# RHTO_00003, Nucleolar protein Nop52 variant, Rhodotorula toruloides [M7X652]

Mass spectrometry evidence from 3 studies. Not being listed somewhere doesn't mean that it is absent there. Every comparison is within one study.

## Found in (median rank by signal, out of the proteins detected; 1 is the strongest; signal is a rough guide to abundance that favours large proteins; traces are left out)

* cultured cells: rank 1100 of 2000 (1 study)

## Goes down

* Rhodotorula toruloides CBS 14 cells grown in batch bioreactor cultures under nitrogen limitation | xylose vs glucose as sole carbon source | 1.8× (n=3)
* Rhodotorula toruloides cells grown on xylose in batch bioreactors | 120 h stationary phase vs 48 h exponential phase | 1.6× (n=3)